Sftpd Pulmonary surfactant-associated protein D, Rattus norvegicus [P35248]

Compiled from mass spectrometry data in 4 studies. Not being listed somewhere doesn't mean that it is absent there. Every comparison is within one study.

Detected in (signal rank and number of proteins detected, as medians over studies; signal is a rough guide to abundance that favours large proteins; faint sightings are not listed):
- bronchoalveolar lavage fluid  #41 of 470 (1 study)
- lung  #890 of 5100 (3 studies, 520 to 1400)

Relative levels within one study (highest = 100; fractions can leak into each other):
- lung 100

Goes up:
- lung tissue of rats; 24 h after oleic acid vs before treatment: 1.6-fold (n=3)

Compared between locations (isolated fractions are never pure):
- Rattus norvegicus; kidney vs lung: quantified only in lung (n=8, technical repeats)
- Rattus norvegicus; lung vs kidney: quantified only in lung (n=4)